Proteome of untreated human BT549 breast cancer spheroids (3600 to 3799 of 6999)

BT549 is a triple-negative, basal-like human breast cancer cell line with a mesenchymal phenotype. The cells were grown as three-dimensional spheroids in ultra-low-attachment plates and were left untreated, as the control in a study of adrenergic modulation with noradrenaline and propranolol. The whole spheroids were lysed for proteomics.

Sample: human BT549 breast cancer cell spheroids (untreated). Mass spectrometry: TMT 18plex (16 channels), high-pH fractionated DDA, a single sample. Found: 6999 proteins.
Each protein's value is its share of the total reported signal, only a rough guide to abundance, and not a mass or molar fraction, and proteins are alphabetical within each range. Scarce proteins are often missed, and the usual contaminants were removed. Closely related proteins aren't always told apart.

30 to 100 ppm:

| Gene | Accession |
| --- | --- |
| AAGAB | Q6PD74 |
| ABCB10 | Q9NRK6 |
| ABI1 | Q8IZP0 |
| ACOX3 | O15254 |
| ACYP2 | P14621 |
| AGPAT4 | Q9NRZ5 |
| AIDA | Q96BJ3 |
| ANAPC2 | Q9UJX6 |
| ANTXR2 | P58335 |
| APAF1 | O14727 |
| ARMC8 | Q8IUR7 |
| ASCC1 | Q8N9N2 |
| ATG2B | Q96BY7 |
| ATG5 | Q9H1Y0 |
| ATR | Q13535 |
| B4GALT1 | P15291 |
| BAG1 | Q99933 |
| BGN | P21810 |
| BLTP2 | Q14667 |
| BNIP1 | Q12981 |
| BRIX1 | Q8TDN6 |
| BRK1 | Q8WUW1 |
| BUD13 | Q9BRD0 |
| CAB39L | Q9H9S4 |
| CAMK1D | Q8IU85 |
| CANT1 | Q8WVQ1 |
| CCS | O14618 |
| CDCP1 | Q9H5V8 |
| CDK4 | P11802 |
| CDK9 | P50750 |
| CELSR2 | Q9HCU4 |
| CENPB | P07199 |
| CEP97 | Q8IW35 |
| CHCHD4 | Q8N4Q1 |
| CHCHD6 | Q9BRQ6 |
| CIAO3 | Q9H6Q4 |
| CLIP2 | Q9UDT6 |
| CLN5 | O75503 |
| CNOT10 | Q9H9A5 |
| COX5A | P20674 |
| CTHRC1 | Q96CG8 |
| CWF19L1 | Q69YN2 |
| CYC1 | P08574 |
| CZIB | Q9NWV4 |
| DAG1 | Q14118 |
| DCAF8 | Q5TAQ9 |
| DDX31 | Q9H8H2 |
| DENND10 | Q8TCE6 |
| DHX8 | Q14562 |
| DRAP1 | Q14919 |
| EAPP | Q56P03 |
| EHBP1 | Q8NDI1 |
| EI24 | O14681 |
| EIF2AK4 | Q9P2K8 |
| EIF4ENIF1 | Q9NRA8 |
| EMC8 | O43402 |
| ENSEMBL:ENSBTAP00000034412 | ENSEMBL:ENSBTAP00000034412 |
| EPHA4 | P54764 |
| ERCC3 | P19447 |
| EXOC6 | Q8TAG9 |
| EXOSC8 | Q96B26 |
| FAR1 | Q8WVX9 |
| GLRX5 | Q86SX6 |
| GMPR2 | Q9P2T1 |
| GNAI3 | P08754 |
| GOSR2 | O14653 |
| GPSM1 | Q86YR5 |
| GPT2 | Q8TD30 |
| GPX1 | P07203 |
| GTF2B | Q00403 |
| HERC1 | Q15751 |
| HMG20A | Q9NP66 |
| HPF1 | Q9NWY4 |
| HSPG2 | P98160 |
| IGBP1 | P78318 |
| IMPA2 | O14732 |
| IQGAP3 | Q86VI3 |
| IRAK4 | Q9NWZ3 |
| ISCA1 | Q9BUE6 |
| JMJD6 | Q6NYC1 |
| KAT7 | O95251 |
| KLF8 | O95600 |
| KLHL22 | Q53GT1 |
| KMT2A | Q03164 |
| LCMT1 | Q9UIC8 |
| LIPA | P38571 |
| LMCD1 | Q9NZU5 |
| LRP12 | Q9Y561 |
| MADD | Q8WXG6 |
| MAP7 | Q14244 |
| MBD2 | Q9UBB5 |
| MCMBP | Q9BTE3 |
| MED14 | O60244 |
| MFF | Q9GZY8 |
| MGMT | P16455 |
| MGP | P08493 |
| MIB1 | Q86YT6 |
| MICAL3 | Q7RTP6 |
| MORF4L1 | Q9UBU8 |
| MRPL24 | Q96A35 |
| MRPL48 | Q96GC5 |
| MRPS30 | Q9NP92 |
| NF1 | P21359 |
| NHP2 | Q9NX24 |
| NISCH | Q9Y2I1 |
| NOL7 | Q9UMY1 |
| NRDE2 | Q9H7Z3 |
| NSD3 | Q9BZ95 |
| NSMCE2 | Q96MF7 |
| NT5DC3 | Q86UY8 |
| NUP35 | Q8NFH5 |
| ORC2 | Q13416 |
| OSTM1 | Q86WC4 |
| OTUD6B | Q8N6M0 |
| PAK1 | Q13153 |
| PAM16 | Q9Y3D7 |
| PARD3 | Q8TEW0 |
| PCCB | P05166 |
| PCLAF | Q15004 |
| PDCL3 | Q9H2J4 |
| PDRG1 | Q9NUG6 |
| PEX19 | P40855 |
| PFDN4 | Q9NQP4 |
| PIGU | Q9H490 |
| PIN1 | Q13526 |
| PLEKHA2 | Q9HB19 |
| PNISR | Q8TF01 |
| POM121C | A8CG34 |
| PPM1B | O75688 |
| PRIM2 | P49643 |
| PSMB9 | P28065 |
| PTEN | P60484 |
| PTGIS | Q16647 |
| PTPN9 | P43378 |
| QDPR | P09417 |
| RAB29 | O14966 |
| RALBP1 | Q15311 |
| RB1 | P06400 |
| RMND1 | Q9NWS8 |
| RNF14 | Q9UBS8 |
| RNF31 | Q96EP0 |
| RPF2 | Q9H7B2 |
| RUFY2 | Q8WXA3 |
| SDF2L1 | Q9HCN8 |
| SIN3B | O75182 |
| SKIC8 | Q9GZS3 |
| SLC25A22 | Q9H936 |
| SLC35A4 | L0R6Q1 |
| SLC43A3 | Q8NBI5 |
| SMAD4 | Q13485 |
| SMAP1 | Q8IYB5 |
| SNAPIN | O95295 |
| SNF8 | Q96H20 |
| STIM1 | Q13586 |
| SULF2 | Q8IWU5 |
| SUMO3 | P55854 |
| SYNGR2 | O43760 |
| SYNJ1 | O43426 |
| SYNJ2BP | P57105 |
| SYTL2 | Q9HCH5 |
| SZRD1 | Q7Z422 |
| TAF2 | Q6P1X5 |
| TAOK2 | Q9UL54 |
| TBC1D5 | Q92609 |
| TCEAL1 | Q15170 |
| THEM6 | Q8WUY1 |
| TIA1 | P31483 |
| TIMM10 | P62072 |
| TIMP3 | P35625 |
| TK1 | P04183 |
| TMEM120A | Q9BXJ8 |
| TMEM165 | Q9HC07 |
| TOM1 | O60784 |
| TOM1L2 | Q6ZVM7 |
| TRIM32 | Q13049 |
| TTC13 | Q8NBP0 |
| TXN2 | Q99757 |
| UBR1 | Q8IWV7 |
| UCHL3 | P15374 |
| USP13 | Q92995 |
| USP16 | Q9Y5T5 |
| USP19 | O94966 |
| UTP25 | Q68CQ4 |
| VKORC1 | Q9BQB6 |
| WAC | Q9BTA9 |
| WDR77 | Q9BQA1 |
| WRNIP1 | Q96S55 |
| YIF1B | Q5BJH7 |
| YTHDC2 | Q9H6S0 |
| ZCCHC8 | Q6NZY4 |
| ZDHHC5 | Q9C0B5 |
| ZFP36L1 | Q07352 |
| ZMYM3 | Q14202 |
| ZNF512B | Q96KM6 |

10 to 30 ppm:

| Gene | Accession |
| --- | --- |
| CAV2 | P51636 |
| COQ7 | Q99807 |
| HYI | Q5T013 |
| SMAD1 | Q15797 |
| STRN3 | Q13033 |
| SYNRG | Q9UMZ2 |